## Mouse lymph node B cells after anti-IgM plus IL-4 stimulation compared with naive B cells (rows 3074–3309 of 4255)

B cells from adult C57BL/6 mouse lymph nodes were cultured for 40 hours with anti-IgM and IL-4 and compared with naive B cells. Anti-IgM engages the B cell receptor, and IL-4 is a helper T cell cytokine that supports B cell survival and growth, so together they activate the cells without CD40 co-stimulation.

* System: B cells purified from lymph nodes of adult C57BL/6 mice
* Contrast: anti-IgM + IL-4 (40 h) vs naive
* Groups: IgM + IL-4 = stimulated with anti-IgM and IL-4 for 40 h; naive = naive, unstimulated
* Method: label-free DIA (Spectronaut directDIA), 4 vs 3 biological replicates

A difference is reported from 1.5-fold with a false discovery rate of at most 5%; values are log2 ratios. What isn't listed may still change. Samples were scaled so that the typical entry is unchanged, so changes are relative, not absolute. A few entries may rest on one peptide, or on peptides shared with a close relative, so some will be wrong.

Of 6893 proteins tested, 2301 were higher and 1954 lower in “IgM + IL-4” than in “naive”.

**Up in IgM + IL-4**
gene	accession	log2 ratio	consistent replicates
Eif2b1	Q99LC8	+1.0	4/4
Ecpas	Q6PDI5	+1.0	4/4
Rwdd1	Q9CQK7	+1.0	4/4
Rpap3	Q9D706	+1.0	4/4
Ddx24	Q9ESV0	+1.0	4/4
Ap5s1	Q9D742	+1.0	4/4
Pop1	Q8K205	+1.0	4/4
Top3a	O70157	+1.0	4/4
Usp38	Q8BW70	+1.0	4/4
Ino80b	Q99PT3	+1.0	4/4
Tnip1	Q9WUU8	+1.0	4/4
Orc2	Q60862	+1.0	4/4
Rpl5	P47962	+1.0	4/4
Rpl27	P61358	+1.0	4/4
Adgre5	Q9Z0M6	+1.0	4/4
Nmd3	Q99L48	+1.0	4/4
Rps12	P63323	+1.0	4/4
Rrs1	Q9CYH6	+1.0	4/4
Eif2b5	Q8CHW4	+1.0	4/4
Asb3	Q9WV72	+1.0	4/4
Mars1	Q68FL6	+1.0	4/4
Ehmt1	Q5DW34	+1.0	4/4
Carhsp1	Q9CR86	+1.0	4/4
Rps4x	P62702	+1.0	4/4
Atp5me	Q06185	+1.0	4/4
Fam3c	Q91VU0	+1.0	4/4
Slc7a6os	Q7TPE5	+1.0	4/4
Pip5k1a	P70182	+1.0	4/4
Mrpl37	Q921S7	+1.0	4/4
Elac2	Q80Y81	+1.0	4/4
Eif3k	Q9DBZ5	+1.0	4/4
Ddx56	Q9D0R4	+1.0	4/4
Timm10	P62073	+1.0	4/4
Cradd	O88843	+1.0	4/4
Arl3	Q9WUL7	+1.0	4/4
Eif5a2	Q8BGY2	+1.0	4/4
Chchd10	Q2V056	+1.0	4/4
Huwe1	Q7TMY8	+1.0	4/4
Nup43	P59235	+1.0	4/4
Wdr6	Q99ME2	+1.0	4/4
St6gal1	Q64685	+1.0	4/4
Mrps33	Q9D2R8	+1.0	4/4
Npm3	Q9CPP0	+1.0	4/4
Eif4e	P63073	+1.0	4/4
Ppp4r2	Q0VGB7	+1.0	4/4
Calm1/Calm2/Calm3	P0DP26	+1.0	4/4
Haus6	Q6NV99	+1.0	4/4
Poldip2	Q91VA6	+1.0	4/4
Pus7l	Q8CE46	+1.0	4/4
Rnf25	Q9QZR0	+1.0	4/4
Lrif1	Q8CDD9	+1.0	4/4
Rpa3	Q9CQ71	+1.0	4/4
Bin3	Q9JI08	+1.0	4/4
Cct3	P80318	+1.0	4/4
Prrc2a	Q7TSC1	+1.0	4/4
Rtf2	Q99K95	+1.0	4/4
Ythdc2	B2RR83	+1.0	4/4
Nacc1	Q7TSZ8	+1.0	4/4
Chchd1	Q9CQA6	+1.0	4/4
Odf2l	Q9D478	+1.0	4/4
Cox7a2l	Q61387	+1.0	4/4
Anapc7	Q9WVM3	+1.0	4/4
Ogfr	Q99PG2	+1.0	4/4
Snrpg	P62309	+1.0	4/4
Mpp7	Q8BVD5	+1.0	4/4
Haus1	Q8BHX1	+1.0	4/4
Pes1	Q9EQ61	+1.0	4/4
Ppfia1	B2RXQ2	+1.0	4/4
Fto	Q8BGW1	+1.0	4/4
Cct5	P80316	+1.0	4/4
Emc7	Q9EP72	+1.0	4/4
Mat2a	Q3THS6	+1.0	4/4
Rps6kb1	Q8BSK8	+1.0	4/4
Hmbs	P22907	+1.0	4/4
Eif4enif1	Q9EST3	+1.0	4/4
Rps15a	P62245	+1.0	4/4
Mtrf1l	Q8BJU9	+1.0	4/4
Mettl1	Q9Z120	+1.0	4/4
Ubl4a	P21126	+1.0	4/4
Rfc3	Q8R323	+1.0	4/4
Tecr	Q9CY27	+1.0	4/4
Galnt2	Q6PB93	+1.0	4/4
Rpl34	Q9D1R9	+1.0	4/4
Usp16	Q99LG0	+1.0	4/4
Zmym4	A2A791	+1.0	4/4
Ttc9c	Q810A3	+1.0	4/4
Ecsit	Q9QZH6	+1.0	4/4
Nudt9	Q8BVU5	+1.0	4/4
Gcn1	E9PVA8	+1.0	4/4
Mtx1	P47802	+1.0	4/4
Uchl5	Q9WUP7	+0.9	4/4
Pwp1	Q99LL5	+0.9	4/4
Ghitm	Q91VC9	+0.9	4/4
Jagn1	Q5XKN4	+0.9	4/4
Slx9	P58468	+0.9	4/4
Dmac2	Q9D7K5	+0.9	4/4
Polr2l	P62876	+0.9	4/4
Rpl14	Q9CR57	+0.9	4/4
Fcf1	Q9CTH6	+0.9	4/4
Lman1	Q9D0F3	+0.9	4/4
Ddx18	Q8K363	+0.9	4/4
Dhps	Q3TXU5	+0.9	4/4
Mta1	Q8K4B0	+0.9	4/4
Chek2	Q9Z265	+0.9	4/4
Mrpl10	Q3TBW2	+0.9	4/4
Ppp1r12c	Q3UMT1	+0.9	4/4
Plekha2	Q9ERS5	+0.9	4/4
Mpc2	Q9D023	+0.9	4/4
Jpt2	Q6PGH2	+0.9	4/4
Rpl24	Q8BP67	+0.9	4/4
Eif3b	Q8JZQ9	+0.9	4/4
Gm2a	Q60648	+0.9	4/4
Rpl12	P35979	+0.9	4/4
Eif4e2	Q8BMB3	+0.9	4/4
Eif3c	Q8R1B4	+0.9	4/4
Tmco6	Q8BQX5	+0.9	4/4
H2-Q8	P14430	+0.9	4/4
Paip1	Q8VE62	+0.9	4/4

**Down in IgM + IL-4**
gene	accession	log2 ratio	consistent replicates
Ndufaf8	A2AMZ4	-0.9	3/3
Arid3b	Q9Z1N7	-0.9	4/4
Gdi2	Q61598	-0.9	4/4
Zer1	Q80ZJ6	-0.9	4/4
Mau2	Q9D2X5	-0.9	4/4
Sdhc	Q9CZB0	-0.9	4/4
Ufsp1	Q9CZP0	-0.9	4/4
Rassf4	Q8CB96	-0.9	4/4
Wdr44	Q6NVE8	-0.9	4/4
Gsdmd	Q9D8T2	-0.9	4/4
Mitd1	Q8VDV8	-0.9	4/4
Papss1	Q60967	-0.9	4/4
Alg11	Q3TZM9	-0.9	4/4
Nt5c3a	Q9D020	-0.9	4/4
Wdfy4	E9Q2M9	-0.9	4/4
Pts	Q9R1Z7	-0.9	4/4
Vps33b	P59016	-0.9	4/4
Exosc4	Q921I9	-0.9	4/4
Nipsnap3b	Q9CQE1	-0.9	4/4
Fahd1	Q8R0F8	-0.9	4/4
Msh3	P13705	-0.9	4/4
Dld	O08749	-0.9	4/4
Rap2c	Q8BU31	-0.9	4/4
Gbp3	Q61107	-0.9	4/4
Spcs1	Q9D958	-0.9	4/4
Ctnnbl1	Q9CWL8	-0.9	4/4
Taf9b	Q6NZA9	-0.9	4/4
Vps35l	Q8BWQ6	-0.9	4/4
Vamp2	P63044	-0.9	4/4
Nol12	Q8BG17	-0.9	4/4
Sidt2	Q8CIF6	-0.9	4/4
Adh5	P28474	-0.9	4/4
Esyt2	Q3TZZ7	-0.9	4/4
Prkab1	Q9R078	-0.9	4/4
Ndufa13	Q9ERS2	-0.9	4/4
Nsd3	Q6P2L6	-0.9	4/4
Actl6a	Q9Z2N8	-0.9	4/4
Slc9a1	Q61165	-0.9	4/4
Cd180	Q62192	-0.9	4/4
Slc35b1	P97858	-0.9	4/4
Mroh1	E0CZ22	-0.9	4/4
Ifi30	Q9ESY9	-0.9	4/4
Irgq	Q8VIM9	-0.9	4/4
Rasgrp3	Q6NZH9	-0.9	4/4
Cryzl2	Q3UNZ8	-0.9	4/4
Stat6	P52633	-0.9	4/4
Iglc1	P01843	-0.9	4/4
Stat2	Q9WVL2	-0.9	4/4
Ndufs2	Q91WD5	-0.9	4/4
Hcfc1	Q61191	-0.9	4/4
Tmem230	Q8CIB6	-0.9	3/3
H2ac21	Q64522	-0.9	4/4
Wrap73	Q9JM98	-0.9	4/4
Rpp14	Q9CQH8	-0.9	4/4
Apaf1	O88879	-0.9	4/4
Trappc13	Q3TIR1	-0.9	4/4
Ppp2r5a	Q6PD03	-0.9	4/4
Ctbp1	O88712	-0.9	4/4
Pygb	Q8CI94	-0.9	4/4
Sucla2	Q9Z2I9	-0.9	4/4
Lgmn	O89017	-0.9	4/4
Gstk1	Q9DCM2	-0.9	4/4
Trim24	Q64127	-0.9	4/4
Ckap4	Q8BMK4	-0.9	4/4
Lpgat1	Q91YX5	-0.9	4/4
Mtm1	Q9Z2C5	-0.9	4/4
Lsm2	O35900	-0.9	4/4
P06330	P06330	-0.9	4/4
Scamp4	Q9JKV5	-0.9	4/4
Atp1b1	P14094	-0.9	4/4
Sgf29	Q9DA08	-0.9	4/4
Washc5	Q8C2E7	-0.9	4/4
Akna	Q80VW7	-0.9	4/4
Szt2	A2A9C3	-0.9	4/4
Vav2	Q60992	-0.9	4/4
Ccdc71	Q8VEG0	-0.9	4/4
Smc5	Q8CG46	-0.9	4/4
Fcer2	P20693	-0.9	4/4
Igkv6-17	P01633	-0.9	4/4
Alg1	Q921Q3	-0.9	4/4
Slc9a7	Q8BLV3	-0.9	4/4
Actr2	P61161	-0.9	4/4
Mccc1	Q99MR8	-0.9	4/4
Synj1	Q8CHC4	-0.9	4/4
Ptp4a3	Q9D658	-0.9	4/4
Strip1	Q8C079	-0.9	4/4
Pcnt	P48725	-0.9	4/4
Erp29	P57759	-0.9	4/4
Acta2	P62737	-0.9	4/4
Arb2a	Q3TNH5	-0.9	4/4
Anxa4	P97429	-0.9	4/4
Snx30	Q8CE50	-0.9	4/4
Rock1	P70335	-0.9	4/4
Ptprc	P06800	-0.9	4/4
Tubb6	Q922F4	-0.9	4/4
Etfdh	Q921G7	-0.9	4/4
Lemd2	Q6DVA0	-0.9	4/4
Ttc14	Q9CSP9	-0.9	4/4
Gss	P51855	-0.9	4/4
Exosc5	Q9CRA8	-0.9	4/4
Smarce1	O54941	-0.9	4/4
Dhx9	O70133	-0.9	4/4
Dr1	Q91WV0	-0.9	4/4
Gnai2	P08752	-0.9	4/4
Cript	O70333	-0.9	4/4
Znf263	Q8CF60	-0.9	4/4
Atp11c	Q9QZW0	-0.9	4/4
Snx15	Q91WE1	-0.9	4/4
Vps11	Q91W86	-0.9	4/4
Gatad1	Q920S3	-0.9	4/4
Dnajc8	Q6NZB0	-0.9	4/4
Adprh	P54923	-0.9	4/4
Hexb	P20060	-0.8	4/4
Rbm42	Q91V81	-0.8	4/4
Rnf14	Q9JI90	-0.8	4/4
Kdm2a	P59997	-0.8	4/4
Thyn1	Q91YJ3	-0.8	4/4
Opa1	P58281	-0.8	4/4